Gallus gallus AMACR, Uncharacterized protein

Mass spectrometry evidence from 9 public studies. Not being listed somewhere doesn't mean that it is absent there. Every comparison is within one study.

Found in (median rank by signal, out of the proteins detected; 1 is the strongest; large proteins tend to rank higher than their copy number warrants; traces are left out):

• liver: rank 570 of 3300 (2 studies, 390 to 760)
• DT40 cells: rank 2400 of 5100 (2 studies, 2300 to 2400)
• midbrain: rank 2600 of 5800 (1 study)
• bursa of Fabricius (Gallus gallus with Reticuloendotheliosis virus): rank 3700 of 5600 (1 study)
• brain: rank 4200 of 6300 (1 study)
• chondrogenic micromass culture: rank 4000 of 5900 (1 study)

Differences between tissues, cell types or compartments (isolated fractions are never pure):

• migrasomes (trypsin) vs cell body, in Gallus gallus embryo cells: 2.5x higher (n=2)